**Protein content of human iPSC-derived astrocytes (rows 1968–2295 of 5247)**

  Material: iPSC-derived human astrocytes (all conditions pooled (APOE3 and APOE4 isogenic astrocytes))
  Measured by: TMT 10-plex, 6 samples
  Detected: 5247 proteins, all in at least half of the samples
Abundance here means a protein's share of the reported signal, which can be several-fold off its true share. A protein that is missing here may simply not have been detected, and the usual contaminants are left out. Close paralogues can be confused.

| rank | gene name | accession | protein | share (ppm) |
| --- | --- | --- | --- | --- |
| 1968 | ME3 | Q16798 | NADP-dependent malic enzyme, mitochondrial | 58 |
| 1969 | DIDO1 | Q9BTC0 | Death-inducer obliterator 1 | 58 |
| 1970 | FSTL1 | Q12841 | Follistatin-related protein 1 | 58 |
| 1971 | PPID | Q08752 | Peptidyl-prolyl cis-trans isomerase D | 58 |
| 1972 | DNAJC7 | Q99615 | DnaJ homolog subfamily C member 7 | 58 |
| 1973 | SMPD1 | P17405 | Sphingomyelin phosphodiesterase | 58 |
| 1974 | LZTFL1 | Q9NQ48 | Leucine zipper transcription factor-like protein 1 | 58 |
| 1975 | SF3B4 | Q15427 | Splicing factor 3B subunit 4 | 58 |
| 1976 | HDGFL3 | Q9Y3E1 | Hepatoma-derived growth factor-related protein 3 | 58 |
| 1977 | PLOD2 | O00469 | Procollagen-lysine,2-oxoglutarate 5-dioxygenase 2 | 58 |
| 1978 | ARHGEF6 | Q15052 | Rho guanine nucleotide exchange factor 6 | 58 |
| 1979 | NDUFV2 | P19404 | NADH dehydrogenase [ubiquinone] flavoprotein 2, mitochondrial | 58 |
| 1980 | EXOC1 | Q9NV70 | Exocyst complex component 1 | 58 |
| 1981 | EDC4 | Q6P2E9 | Enhancer of mRNA-decapping protein 4 | 58 |
| 1982 | BCS1L | Q9Y276 | Mitochondrial chaperone BCS1 | 57 |
| 1983 | MCM2 | P49736 | DNA replication licensing factor MCM2 | 57 |
| 1984 | BAG2 | O95816 | BAG family molecular chaperone regulator 2 | 57 |
| 1985 | COA4 | Q9NYJ1 | Cytochrome c oxidase assembly factor 4 homolog, mitochondrial | 57 |
| 1986 | MICU2 | Q8IYU8 | Calcium uptake protein 2, mitochondrial | 57 |
| 1987 | PALM2AKAP2 | Q9Y2D5 | PALM2-AKAP2 fusion protein | 57 |
| 1988 | MRPL41 | Q8IXM3 | Large ribosomal subunit protein mL41 | 57 |
| 1989 | COL4A2 | P08572 | Collagen alpha-2(IV) chain | 57 |
| 1990 | DOCK5 | Q9H7D0 | Dedicator of cytokinesis protein 5 | 57 |
| 1991 | MCFD2 | Q8NI22 | Multiple coagulation factor deficiency protein 2 | 57 |
| 1992 | SSR4 | P51571 | Translocon-associated protein subunit delta | 57 |
| 1993 | SEMA3A | Q14563 | Semaphorin-3A | 57 |
| 1994 | GBF1 | Q92538 | Golgi-specific brefeldin A-resistance guanine nucleotide exchange factor 1 | 57 |
| 1995 | ARHGAP35 | Q9NRY4 | Rho GTPase-activating protein 35 | 56 |
| 1996 | EGFR | P00533 | Epidermal growth factor receptor | 56 |
| 1997 | TCERG1 | O14776 | Transcription elongation regulator 1 | 56 |
| 1998 | OGT | O15294 | UDP-N-acetylglucosamine--peptide N-acetylglucosaminyltransferase 110 kDa subunit | 56 |
| 1999 | MRPS16 | Q9Y3D3 | Small ribosomal subunit protein bS16m | 56 |
| 2000 | MFGE8 | Q08431 | Lactadherin | 56 |
| 2001 | EPB41 | P11171 | Protein 4.1 | 56 |
| 2002 | SF3A2 | Q15428 | Splicing factor 3A subunit 2 | 56 |
| 2003 | NARS2 | Q96I59 | Asparaginyl-tRNA synthetase | 56 |
| 2004 | DGKA | P23743 | Diacylglycerol kinase alpha | 56 |
| 2005 | APLP2 | Q06481 | Amyloid beta precursor like protein 2 | 56 |
| 2006 | PDLIM3 | Q53GG5 | PDZ and LIM domain protein 3 | 56 |
| 2007 | MRPS11 | P82912 | Small ribosomal subunit protein uS11m | 56 |
| 2008 | APPL2 | Q8NEU8 | DCC-interacting protein 13-beta | 56 |
| 2009 | MDN1 | Q9NU22 | Midasin | 56 |
| 2010 | NDUFAF7 | Q7L592 | Protein arginine methyltransferase NDUFAF7, mitochondrial | 56 |
| 2011 | PTPRZ1 | P23471 | Receptor-type tyrosine-protein phosphatase zeta | 56 |
| 2012 | ZC3H15 | Q8WU90 | Zinc finger CCCH domain-containing protein 15 | 56 |
| 2013 | CLASP1 | Q7Z460 | CLIP-associating protein 1 | 55 |
| 2014 | FAM120C | Q9NX05 | Constitutive coactivator of PPAR-gamma-like protein 2 | 55 |
| 2015 | DHX36 | Q9H2U1 | ATP-dependent DNA/RNA helicase DHX36 | 55 |
| 2016 | UBE2V1 | Q13404 | Ubiquitin-conjugating enzyme E2 variant 1 | 55 |
| 2017 | U2SURP | O15042 | U2 snRNP-associated SURP motif-containing protein | 55 |
| 2018 | CTBP2 | P56545 | C-terminal-binding protein 2 | 55 |
| 2019 | DNAJA3 | Q96EY1 | DnaJ homolog subfamily A member 3, mitochondrial | 55 |
| 2020 | GLRX3 | O76003 | Glutaredoxin-3 | 55 |
| 2021 | GLS | O94925 | Glutaminase kidney isoform, mitochondrial | 55 |
| 2022 | PTPN11 | Q06124 | Tyrosine-protein phosphatase non-receptor type 11 | 55 |
| 2023 | MRPL53 | Q96EL3 | Large ribosomal subunit protein mL53 | 55 |
| 2024 | ALG11 | Q2TAA5 | GDP-Man:Man(3)GlcNAc(2)-PP-Dol alpha-1,2-mannosyltransferase | 55 |
| 2025 | NUP88 | Q99567 | Nuclear pore complex protein Nup88 | 55 |
| 2026 | TXNRD1 | Q16881 | Thioredoxin reductase 1, cytoplasmic | 55 |
| 2027 | SKIC8 | Q9GZS3 | Superkiller complex protein 8 | 54 |
| 2028 | SCFD2 | Q8WU76 | Sec1 family domain-containing protein 2 | 54 |
| 2029 | COPG2 | Q9UBF2 | Coatomer subunit gamma-2 | 54 |
| 2030 | MRPL22 | Q9NWU5 | Large ribosomal subunit protein uL22m | 54 |
| 2031 | FNDC1 | Q4ZHG4 | Fibronectin type III domain-containing protein 1 | 54 |
| 2032 | EMC2 | Q15006 | ER membrane protein complex subunit 2 | 54 |
| 2033 | INA | Q16352 | Alpha-internexin | 54 |
| 2034 | PLXNB1 | O43157 | Plexin-B1 | 54 |
| 2035 | ATP6V0C | P27449 | V-type proton ATPase 16 kDa proteolipid subunit c | 54 |
| 2036 | TMEM214 | Q6NUQ4 | Transmembrane protein 214 | 54 |
| 2037 | GALNS | P34059 | N-acetylgalactosamine-6-sulfatase | 54 |
| 2038 | HTRA2 | O43464 | Serine protease HTRA2, mitochondrial | 54 |
| 2039 | GMPPA | Q96IJ6 | Mannose-1-phosphate guanylyltransferase regulatory subunit alpha | 54 |
| 2040 | ARHGAP1 | Q07960 | Rho GTPase-activating protein 1 | 53 |
| 2041 | HSPA13 | P48723 | Heat shock 70 kDa protein 13 | 53 |
| 2042 | NDUFA13 | Q9P0J0 | NADH dehydrogenase [ubiquinone] 1 alpha subcomplex subunit 13 | 53 |
| 2043 | SNRPF | P62306 | Small nuclear ribonucleoprotein F | 53 |
| 2044 | POGLUT1 | Q8NBL1 | Protein O-glucosyltransferase 1 | 53 |
| 2045 | BAX | Q07812 | Apoptosis regulator BAX | 53 |
| 2046 | DDR1 | Q08345 | Epithelial discoidin domain-containing receptor 1 | 53 |
| 2047 | THBS1 | P07996 | Thrombospondin-1 | 53 |
| 2048 | NUDT5 | Q9UKK9 | ADP-sugar pyrophosphatase | 53 |
| 2049 | LRATD2 | Q96KN1 | Protein LRATD2 | 53 |
| 2050 | ERGIC2 | Q96RQ1 | Endoplasmic reticulum-Golgi intermediate compartment protein 2 | 53 |
| 2051 | GGT7 | Q9UJ14 | Glutathione hydrolase 7 | 53 |
| 2052 | DPP10 | Q8N608 | Inactive dipeptidyl peptidase 10 | 53 |
| 2053 | PTRHD1 | Q6GMV3 | Putative peptidyl-tRNA hydrolase PTRHD1 | 53 |
| 2054 | CTNND2 | Q9UQB3 | Catenin delta-2 | 53 |
| 2055 | PYGL | P06737 | Glycogen phosphorylase, liver form | 53 |
| 2056 | CSNK2B | P67870 | Casein kinase II subunit beta | 52 |
| 2057 | HEBP1 | Q9NRV9 | Heme-binding protein 1 | 52 |
| 2058 | SLC38A10 | Q9HBR0 | Solute carrier family 38 member 10 | 52 |
| 2059 | ARID1A | O14497 | AT-rich interactive domain-containing protein 1A | 52 |
| 2060 | MRPS2 | Q9Y399 | Small ribosomal subunit protein uS2m | 52 |
| 2061 | RBM12 | Q9NTZ6 | RNA-binding protein 12 | 52 |
| 2062 | PPL | O60437 | Periplakin | 52 |
| 2063 | CSDE1 | O75534 | Cold shock domain-containing protein E1 | 52 |
| 2064 | TOR1B | O14657 | Torsin-1B | 52 |
| 2065 | MOXD1 | Q6UVY6 | DBH-like monooxygenase protein 1 | 52 |
| 2066 | DHRS7B | Q6IAN0 | Dehydrogenase/reductase SDR family member 7B | 52 |
| 2067 | MAN1C1 | Q9NR34 | Mannosyl-oligosaccharide 1,2-alpha-mannosidase IC | 52 |
| 2068 | ARMC1 | Q9NVT9 | Armadillo repeat-containing protein 1 | 52 |
| 2069 | TBL2 | Q9Y4P3 | Transducin beta-like protein 2 | 52 |
| 2070 | MCAT | Q8IVS2 | Malonyl-CoA-acyl carrier protein transacylase, mitochondrial | 52 |
| 2071 | XPNPEP1 | Q9NQW7 | Xaa-Pro aminopeptidase 1 | 52 |
| 2072 | HACD2 | Q6Y1H2 | Very-long-chain (3R)-3-hydroxyacyl-CoA dehydratase 2 | 52 |
| 2073 | ANO8 | Q9HCE9 | Anoctamin-8 | 52 |
| 2074 | SRSF5 | Q13243 | Serine/arginine-rich splicing factor 5 | 52 |
| 2075 | DOCK1 | Q14185 | Dedicator of cytokinesis protein 1 | 52 |
| 2076 | PTMS | P20962 | Parathymosin | 52 |
| 2077 | ATP6AP1 | Q15904 | V-type proton ATPase subunit S1 | 52 |
| 2078 | APC | P25054 | Adenomatous polyposis coli protein | 52 |
| 2079 | PFDN6 | O15212 | Prefoldin subunit 6 | 52 |
| 2080 | ASMTL | O95671 | Probable bifunctional dTTP/UTP pyrophosphatase/methyltransferase protein | 52 |
| 2081 | OAS1 | P00973 | 2'-5'-oligoadenylate synthase 1 | 52 |
| 2082 | IDE | P14735 | Insulin-degrading enzyme | 52 |
| 2083 | NF2 | P35240 | Merlin | 52 |
| 2084 | EXOC2 | Q96KP1 | Exocyst complex component 2 | 52 |
| 2085 | SELENOH | Q8IZQ5 | Selenoprotein H | 52 |
| 2086 | PPP1R18 | Q6NYC8 | Phostensin | 52 |
| 2087 | SNW1 | Q13573 | SNW domain-containing protein 1 | 52 |
| 2088 | CLN5 | O75503 | Bis(monoacylglycero)phosphate synthase CLN5 | 52 |
| 2089 | AIDA | Q96BJ3 | Axin interactor, dorsalization-associated protein | 52 |
| 2090 | CTBP1 | Q13363 | C-terminal-binding protein 1 | 51 |
| 2091 | CD58 | P19256 | Lymphocyte function-associated antigen 3 | 51 |
| 2092 | COPE | O14579 | Coatomer subunit epsilon | 51 |
| 2093 | H6PD | O95479 | GDH/6PGL endoplasmic bifunctional protein | 51 |
| 2094 | HSD17B7 | P56937 | 3-keto-steroid reductase/17-beta-hydroxysteroid dehydrogenase 7 | 51 |
| 2095 | PBDC1 | Q9BVG4 | Protein PBDC1 | 51 |
| 2096 | PLPBP | O94903 | Pyridoxal phosphate homeostasis protein | 51 |
| 2097 | YME1L1 | Q96TA2 | ATP-dependent zinc metalloprotease YME1L1 | 51 |
| 2098 | ARPC3 | O15145 | Actin-related protein 2/3 complex subunit 3 | 51 |
| 2099 | CAMK2G | Q13555 | Calcium/calmodulin-dependent protein kinase type II subunit gamma | 51 |
| 2100 | SH3BP4 | Q9P0V3 | SH3 domain-binding protein 4 | 51 |
| 2101 | UTP14A | Q9BVJ6 | U3 small nucleolar RNA-associated protein 14 homolog A | 51 |
| 2102 | KIF2A | O00139 | Kinesin-like protein KIF2A | 51 |
| 2103 | RAB6B | Q9NRW1 | Ras-related protein Rab-6B | 51 |
| 2104 | LTA4H | P09960 | Leukotriene A-4 hydrolase | 51 |
| 2105 | RPA3 | P35244 | Replication protein A 14 kDa subunit | 51 |
| 2106 | AQP4 | P55087 | Aquaporin-4 | 51 |
| 2107 | PDS5A | Q29RF7 | Sister chromatid cohesion protein PDS5 homolog A | 51 |
| 2108 | BCAS2 | O75934 | Pre-mRNA-splicing factor SPF27 | 51 |
| 2109 | SLC30A1 | Q9Y6M5 | Proton-coupled zinc antiporter SLC30A1 | 50 |
| 2110 | MVK | Q03426 | Mevalonate kinase | 50 |
| 2111 | SUB1 | P53999 | Activated RNA polymerase II transcriptional coactivator p15 | 50 |
| 2112 | NUP50 | Q9UKX7 | Nuclear pore complex protein Nup50 | 50 |
| 2113 | EIF3I | Q13347 | Eukaryotic translation initiation factor 3 subunit I | 50 |
| 2114 | DDX42 | Q86XP3 | ATP-dependent RNA helicase DDX42 | 50 |
| 2115 | CCDC124 | Q96CT7 | Coiled-coil domain-containing protein 124 | 50 |
| 2116 | NUP85 | Q9BW27 | Nuclear pore complex protein Nup85 | 50 |
| 2117 | CSTF3 | Q12996 | Cleavage stimulation factor subunit 3 | 50 |
| 2118 | ATP11C | Q8NB49 | Phospholipid-transporting ATPase IG | 50 |
| 2119 | PGAM5 | Q96HS1 | Serine/threonine-protein phosphatase PGAM5, mitochondrial | 50 |
| 2120 | COPS8 | Q99627 | COP9 signalosome complex subunit 8 | 50 |
| 2121 | NDUFAF5 | Q5TEU4 | Arginine-hydroxylase NDUFAF5, mitochondrial | 50 |
| 2122 | C1QL1 | O75973 | C1q-related factor | 50 |
| 2123 | LRRC8E | Q6NSJ5 | Volume-regulated anion channel subunit LRRC8E | 50 |
| 2124 | NFASC | O94856 | Neurofascin | 50 |
| 2125 | SNX2 | O60749 | Sorting nexin-2 | 50 |
| 2126 | NUP35 | Q8NFH5 | Nucleoporin NUP35 | 50 |
| 2127 | UQCR10 | Q9UDW1 | Cytochrome b-c1 complex subunit 9 | 49 |
| 2128 | RPL36 | Q9Y3U8 | Large ribosomal subunit protein eL36 | 49 |
| 2129 | CCDC51 | Q96ER9 | Mitochondrial potassium channel | 49 |
| 2130 | CHAMP1 | Q96JM3 | Chromosome alignment-maintaining phosphoprotein 1 | 49 |
| 2131 | NUCKS1 | Q9H1E3 | Nuclear ubiquitous casein and cyclin-dependent kinase substrate 1 | 49 |
| 2132 | CSTB | P04080 | Cystatin-B | 49 |
| 2133 | HSD17B8 | Q92506 | (3R)-3-hydroxyacyl-CoA dehydrogenase | 49 |
| 2134 | TMX2 | Q9Y320 | Thioredoxin-related transmembrane protein 2 | 49 |
| 2135 | CTPS2 | Q9NRF8 | CTP synthase 2 | 49 |
| 2136 | PMVK | Q15126 | Phosphomevalonate kinase | 49 |
| 2137 | CNDP2 | Q96KP4 | Cytosolic non-specific dipeptidase | 49 |
| 2138 | IK | Q13123 | Protein Red | 49 |
| 2139 | ALG2 | Q9H553 | Alpha-1,3/1,6-mannosyltransferase ALG2 | 49 |
| 2140 | CYP51A1 | Q16850 | Lanosterol 14-alpha demethylase | 49 |
| 2141 | GUK1 | Q16774 | Guanylate kinase | 49 |
| 2142 | PPIL1 | Q9Y3C6 | Peptidyl-prolyl cis-trans isomerase-like 1 | 49 |
| 2143 | WDR43 | Q15061 | WD repeat-containing protein 43 | 49 |
| 2144 | LYAR | Q9NX58 | Cell growth-regulating nucleolar protein | 49 |
| 2145 | MPG | P29372 | DNA-3-methyladenine glycosylase | 49 |
| 2146 | SPCS2 | Q15005 | Signal peptidase complex subunit 2 | 49 |
| 2147 | UBFD1 | O14562 | Ubiquitin domain-containing protein UBFD1 | 49 |
| 2148 | TBCD | Q9BTW9 | Tubulin-specific chaperone D | 48 |
| 2149 | SNRPC | P09234 | U1 small nuclear ribonucleoprotein C | 48 |
| 2150 | STAG2 | Q8N3U4 | Cohesin subunit SA-2 | 48 |
| 2151 | CAP2 | P40123 | Adenylyl cyclase-associated protein 2 | 48 |
| 2152 | ZC3H7A | Q8IWR0 | Zinc finger CCCH domain-containing protein 7A | 48 |
| 2153 | ANP32B | Q92688 | Acidic leucine-rich nuclear phosphoprotein 32 family member B | 48 |
| 2154 | SCD | O00767 | Stearoyl-CoA desaturase | 48 |
| 2155 | UBE2L3 | P68036 | Ubiquitin-conjugating enzyme E2 L3 | 48 |
| 2156 | SYAP1 | Q96A49 | Synapse-associated protein 1 | 48 |
| 2157 | ELOC | Q15369 | Elongin-C | 48 |
| 2158 | NELFCD | Q8IXH7 | Negative elongation factor C/D | 48 |
| 2159 | CC2D1A | Q6P1N0 | Coiled-coil and C2 domain-containing protein 1A | 48 |
| 2160 | RAB8B | Q92930 | Ras-related protein Rab-8B | 48 |
| 2161 | PPME1 | Q9Y570 | Protein phosphatase methylesterase 1 | 48 |
| 2162 | LACTB2 | Q53H82 | Endoribonuclease LACTB2 | 48 |
| 2163 | RAB24 | Q969Q5 | Ras-related protein Rab-24 | 48 |
| 2164 | RPL27 | P61353 | Large ribosomal subunit protein eL27 | 48 |
| 2165 | SNRPG/SNRPGP15 | P62308 | Small nuclear ribonucleoprotein G | 48 |
| 2166 | SFXN5 | Q8TD22 | Sideroflexin-5 | 48 |
| 2167 | MRPL2 | Q5T653 | Large ribosomal subunit protein uL2m | 47 |
| 2168 | TFG | Q92734 | Protein TFG | 47 |
| 2169 | WNK1 | Q9H4A3 | Serine/threonine-protein kinase WNK1 | 47 |
| 2170 | COL1A1 | P02452 | Collagen alpha-1(I) chain | 47 |
| 2171 | PALS1 | Q8N3R9 | Protein PALS1 | 47 |
| 2172 | WASHC5 | Q12768 | WASH complex subunit 5 | 47 |
| 2173 | RAB39B | Q96DA2 | Ras-related protein Rab-39B | 47 |
| 2174 | DNMT1 | P26358 | DNA (cytosine-5)-methyltransferase 1 | 47 |
| 2175 | XXYLT1 | Q8NBI6 | Xyloside xylosyltransferase 1 | 47 |
| 2176 | PDZD11 | Q5EBL8 | PDZ domain-containing protein 11 | 47 |
| 2177 | ATP2B1 | P20020 | Plasma membrane calcium-transporting ATPase 1 | 47 |
| 2178 | RABL3 | Q5HYI8 | Rab-like protein 3 | 47 |
| 2179 | CHL1 | O00533 | Neural cell adhesion molecule L1-like protein | 47 |
| 2180 | CRK | P46108 | Adapter molecule crk | 47 |
| 2181 | MRPL33 | O75394 | Large ribosomal subunit protein bL33m | 47 |
| 2182 | PPP1CA | P62136 | Serine/threonine-protein phosphatase PP1-alpha catalytic subunit | 47 |
| 2183 | DHODH | Q02127 | Dihydroorotate dehydrogenase (quinone), mitochondrial | 47 |
| 2184 | HMGCS1 | Q01581 | Hydroxymethylglutaryl-CoA synthase, cytoplasmic | 47 |
| 2185 | VPS33A | Q96AX1 | Vacuolar protein sorting-associated protein 33A | 46 |
| 2186 | GOLPH3 | Q9H4A6 | Golgi phosphoprotein 3 | 46 |
| 2187 | MRPL3 | P09001 | Large ribosomal subunit protein uL3m | 46 |
| 2188 | EIF3G | O75821 | Eukaryotic translation initiation factor 3 subunit G | 46 |
| 2189 | COPS5 | Q92905 | COP9 signalosome complex subunit 5 | 46 |
| 2190 | SAR1B | Q9Y6B6 | Small COPII coat GTPase SAR1B | 46 |
| 2191 | CLINT1 | Q14677 | Clathrin interactor 1 | 46 |
| 2192 | DAAM1 | Q9Y4D1 | Disheveled-associated activator of morphogenesis 1 | 46 |
| 2193 | ABR | Q12979 | Active breakpoint cluster region-related protein | 46 |
| 2194 | ARSB | P15848 | Arylsulfatase B | 46 |
| 2195 | DNAJC10 | Q8IXB1 | DnaJ homolog subfamily C member 10 | 46 |
| 2196 | TOR1AIP2 | Q8NFQ8 | Torsin-1A-interacting protein 2 | 46 |
| 2197 | ITPRIP | Q8IWB1 | Inositol 1,4,5-trisphosphate receptor-interacting protein | 46 |
| 2198 | LRRC40 | Q9H9A6 | Leucine-rich repeat-containing protein 40 | 46 |
| 2199 | PGM3 | O95394 | Phosphoacetylglucosamine mutase | 46 |
| 2200 | NUP62 | P37198 | Nuclear pore glycoprotein p62 | 46 |
| 2201 | CDC37 | Q16543 | Hsp90 co-chaperone Cdc37 | 46 |
| 2202 | BRD4 | O60885 | Bromodomain-containing protein 4 | 46 |
| 2203 | MRPS12 | O15235 | Small ribosomal subunit protein uS12m | 46 |
| 2204 | USP39 | Q53GS9 | Ubiquitin carboxyl-terminal hydrolase 39 | 46 |
| 2205 | GPX8 | Q8TED1 | Probable glutathione peroxidase 8 | 46 |
| 2206 | RAB3GAP1 | Q15042 | Rab3 GTPase-activating protein catalytic subunit | 45 |
| 2207 | ISCA2 | Q86U28 | Iron-sulfur cluster assembly 2 homolog, mitochondrial | 45 |
| 2208 | NDUFAF2 | Q8N183 | NADH dehydrogenase [ubiquinone] 1 alpha subcomplex assembly factor 2 | 45 |
| 2209 | UQCC2 | Q9BRT2 | Ubiquinol-cytochrome c reductase complex assembly factor 2 | 45 |
| 2210 | UBE4A | Q14139 | Ubiquitin conjugation factor E4 A | 45 |
| 2211 | OAS2 | P29728 | 2'-5'-oligoadenylate synthase 2 | 45 |
| 2212 | D2HGDH | Q8N465 | D-2-hydroxyglutarate dehydrogenase, mitochondrial | 45 |
| 2213 | PSMD10 | O75832 | 26S proteasome non-ATPase regulatory subunit 10 | 45 |
| 2214 | RPS6KA3 | P51812 | Ribosomal protein S6 kinase alpha-3 | 45 |
| 2215 | BPNT2 | Q9NX62 | Golgi-resident adenosine 3',5'-bisphosphate 3'-phosphatase | 45 |
| 2216 | SLC25A25 | Q6KCM7 | Mitochondrial adenyl nucleotide antiporter SLC25A25 | 45 |
| 2217 | B3GLCT | Q6Y288 | Beta-1,3-glucosyltransferase | 45 |
| 2218 | DIAPH1 | O60610 | Protein diaphanous homolog 1 | 45 |
| 2219 | GPI | P06744 | Glucose-6-phosphate isomerase | 45 |
| 2220 | SYPL1 | Q16563 | Synaptophysin-like protein 1 | 45 |
| 2221 | SIRT2 | Q8IXJ6 | NAD-dependent protein deacetylase sirtuin-2 | 45 |
| 2222 | GTF3C1 | Q12789 | General transcription factor 3C polypeptide 1 | 45 |
| 2223 | CUL5 | Q93034 | Cullin-5 | 45 |
| 2224 | BTF3L4 | Q96K17 | Transcription factor BTF3 homolog 4 | 45 |
| 2225 | UBQLN4 | Q9NRR5 | Ubiquilin-4 | 45 |
| 2226 | HACL1 | Q9UJ83 | 2-hydroxyacyl-CoA lyase 1 | 45 |
| 2227 | TMCO1 | Q9UM00 | Calcium load-activated calcium channel | 45 |
| 2228 | PPIG | Q13427 | Peptidyl-prolyl cis-trans isomerase G | 44 |
| 2229 | NDUFB6 | O95139 | NADH dehydrogenase [ubiquinone] 1 beta subcomplex subunit 6 | 44 |
| 2230 | TNPO2 | O14787 | Transportin-2 | 44 |
| 2231 | STAM2 | O75886 | Signal transducing adapter molecule 2 | 44 |
| 2232 | MRRF | Q96E11 | Ribosome-recycling factor, mitochondrial | 44 |
| 2233 | HEATR1 | Q9H583 | HEAT repeat-containing protein 1 | 44 |
| 2234 | P4HA2 | O15460 | Prolyl 4-hydroxylase subunit alpha-2 | 44 |
| 2235 | ATP6AP2 | O75787 | Renin receptor | 44 |
| 2236 | ERMP1 | Q7Z2K6 | Endoplasmic reticulum metallopeptidase 1 | 44 |
| 2237 | VAMP7 | P51809 | Vesicle-associated membrane protein 7 | 44 |
| 2238 | DDX39A | O00148 | ATP-dependent RNA helicase DDX39A | 44 |
| 2239 | PPP2R5E | Q16537 | Serine/threonine-protein phosphatase 2A 56 kDa regulatory subunit epsilon isoform | 44 |
| 2240 | TUBG1/TUBG2 | P23258 | Tubulin gamma-1 chain | 44 |
| 2241 | PIP4P1 | Q86T03 | Type 1 phosphatidylinositol 4,5-bisphosphate 4-phosphatase | 44 |
| 2242 | PRSS23 | O95084 | Serine protease 23 | 44 |
| 2243 | AHCTF1 | Q8WYP5 | Protein ELYS | 44 |
| 2244 | SREK1 | Q8WXA9 | Splicing regulatory glutamine/lysine-rich protein 1 | 44 |
| 2245 | SH3KBP1 | Q96B97 | SH3 domain-containing kinase-binding protein 1 | 44 |
| 2246 | ISCA1 | Q9BUE6 | Iron-sulfur cluster assembly 1 homolog, mitochondrial | 43 |
| 2247 | FUNDC2 | Q9BWH2 | FUN14 domain-containing protein 2 | 43 |
| 2248 | LRRC57 | Q8N9N7 | Leucine-rich repeat-containing protein 57 | 43 |
| 2249 | SRGAP2/SRGAP2C/SRGAP2B | O75044 | SLIT-ROBO Rho GTPase-activating protein 2 | 43 |
| 2250 | BCAT1 | P54687 | Branched-chain-amino-acid aminotransferase, cytosolic | 43 |
| 2251 | IL4I1 | Q96RQ9 | L-amino-acid oxidase | 43 |
| 2252 | TAMM41 | Q96BW9 | Phosphatidate cytidylyltransferase, mitochondrial | 43 |
| 2253 | SOX2 | P48431 | Transcription factor SOX-2 | 43 |
| 2254 | MYL6B | P14649 | Myosin light chain 6B | 43 |
| 2255 | PBX1 | P40424 | Pre-B-cell leukemia transcription factor 1 | 43 |
| 2256 | COL6A2 | P12110 | Collagen alpha-2(VI) chain | 43 |
| 2257 | SNX12 | Q9UMY4 | Sorting nexin-12 | 43 |
| 2258 | STAU1 | O95793 | Double-stranded RNA-binding protein Staufen homolog 1 | 43 |
| 2259 | ANXA3 | P12429 | Annexin A3 | 43 |
| 2260 | RRS1 | Q15050 | Ribosome biogenesis regulatory protein homolog | 43 |
| 2261 | AIMP2 | Q13155 | Aminoacyl tRNA synthase complex-interacting multifunctional protein 2 | 43 |
| 2262 | MTA2 | O94776 | Metastasis-associated protein MTA2 | 43 |
| 2263 | TBL1XR1 | Q9BZK7 | F-box-like/WD repeat-containing protein TBL1XR1 | 43 |
| 2264 | APBB2 | Q92870 | Amyloid beta precursor protein binding family B member 2 | 43 |
| 2265 | SGTA | O43765 | Small glutamine-rich tetratricopeptide repeat-containing protein alpha | 43 |
| 2266 | SCAMP1 | O15126 | Secretory carrier-associated membrane protein 1 | 43 |
| 2267 | PAFAH1B2 | P68402 | Platelet-activating factor acetylhydrolase IB subunit alpha2 | 43 |
| 2268 | PBRM1 | Q86U86 | Protein polybromo-1 | 43 |
| 2269 | RAB27B | O00194 | Ras-related protein Rab-27B | 43 |
| 2270 | ECSIT | Q9BQ95 | Evolutionarily conserved signaling intermediate in Toll pathway, mitochondrial | 43 |
| 2271 | AIP | O00170 | AH receptor-interacting protein | 43 |
| 2272 | LSM4 | Q9Y4Z0 | U6 snRNA-associated Sm-like protein LSm4 | 43 |
| 2273 | ACOT8 | O14734 | Acyl-coenzyme A thioesterase 8 | 43 |
| 2274 | AP1M1 | Q9BXS5 | AP-1 complex subunit mu-1 | 43 |
| 2275 | ABCB6 | Q9NP58 | ATP-binding cassette sub-family B member 6 | 43 |
| 2276 | RPRD1B | Q9NQG5 | Regulation of nuclear pre-mRNA domain-containing protein 1B | 42 |
| 2277 | GOSR2 | O14653 | Golgi SNAP receptor complex member 2 | 42 |
| 2278 | DRG1 | Q9Y295 | Developmentally-regulated GTP-binding protein 1 | 42 |
| 2279 | MRPL20 | Q9BYC9 | Large ribosomal subunit protein bL20m | 42 |
| 2280 | SNTB2 | Q13425 | Beta-2-syntrophin | 42 |
| 2281 | DDX20 | Q9UHI6 | Probable ATP-dependent RNA helicase DDX20 | 42 |
| 2282 | EEF1E1 | O43324 | Eukaryotic translation elongation factor 1 epsilon-1 | 42 |
| 2283 | NUMBL | Q9Y6R0 | Numb-like protein | 42 |
| 2284 | IDS | P22304 | Iduronate 2-sulfatase | 42 |
| 2285 | PPP2CB | P62714 | Serine/threonine-protein phosphatase 2A catalytic subunit beta isoform | 42 |
| 2286 | PSMB3 | P49720 | Proteasome subunit beta type-3 | 42 |
| 2287 | DPP7 | Q9UHL4 | Dipeptidyl peptidase 2 | 42 |
| 2288 | CHP1 | Q99653 | Calcineurin B homologous protein 1 | 42 |
| 2289 | ABCC4 | O15439 | ATP-binding cassette sub-family C member 4 | 42 |
| 2290 | MTPN | P58546 | Myotrophin | 42 |
| 2291 | PRORP | O15091 | Mitochondrial ribonuclease P catalytic subunit | 42 |
| 2292 | FUCA1 | P04066 | Tissue alpha-L-fucosidase | 42 |
| 2293 | RRAS2 | P62070 | Ras-related protein R-Ras2 | 42 |
| 2294 | PACSIN2 | Q9UNF0 | Protein kinase C and casein kinase substrate in neurons protein 2 | 42 |
| 2295 | ESD | P10768 | S-formylglutathione hydrolase | 42 |